Title: Felis catus ITGA7 Integrin subunit alpha 7

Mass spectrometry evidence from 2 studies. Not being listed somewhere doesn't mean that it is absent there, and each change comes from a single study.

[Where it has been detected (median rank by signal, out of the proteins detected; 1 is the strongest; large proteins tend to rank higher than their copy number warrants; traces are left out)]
  skeletal muscle | no. 650 of 2100 (1 study)
  connective tissue | no. 1200 of 1800 (1 study)
  oocytes | no. 2100 of 3200 (1 study)